## ZMO1057 (GCN5-related N-acetyltransferase) in Zymomonas mobilis

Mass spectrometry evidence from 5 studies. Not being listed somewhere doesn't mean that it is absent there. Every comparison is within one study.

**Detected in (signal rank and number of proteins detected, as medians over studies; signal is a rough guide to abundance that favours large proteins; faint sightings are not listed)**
cultured cells — rank 880 of 1600 (4 studies, 780 to 1200)

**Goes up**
Zymomonas mobilis ZM4 cultures grown anaerobically | 25% hydrolysate vs minimal medium | 1.6× (n=3)
Zymomonas mobilis ZM4 cultures grown anaerobically | 50% hydrolysate vs minimal medium | 2.6× (n=3)
Zymomonas mobilis ZM4 cultures grown anaerobically | 100% hydrolysate vs minimal medium | 1.5× (n=3)

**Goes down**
cell pellets of Zymomonas mobilis ZM4 expressing Caulobacter crescentus glycosyl hydrolase GH3 | cellobiose-adapted growth vs glucose growth | 2× (n=3)
Zymomonas mobilis ZM4 cells grown in rich medium with glucose | aerobic vs anaerobic growth, rich medium, stationary phase | 1.8× (n=3)
Zymomonas mobilis ZM4 cells grown in minimal medium with glucose vs Zymomonas mobilis ZM4 cells grown in rich medium with glucose | minimal vs rich medium, anaerobic, stationary phase | 1.6× (n=3)
anaerobic minimal-medium cultures of Zymomonas mobilis ZM4 grown on glucose | ammonium-limited shift to N2 fixation (1 h) vs ammonium-replete control at 1 h | 1.5× (n=2)
anaerobic minimal-medium cultures of Zymomonas mobilis ZM4 grown on glucose | ammonium-limited shift to N2 fixation (2 h) vs ammonium-replete control at 2 h | 1.8× (n=2)
anaerobic minimal-medium cultures of Zymomonas mobilis ZM4 grown on glucose | 6 h vs first sample during ammonium-limited shift to N2 fixation | 1.5× (n=3)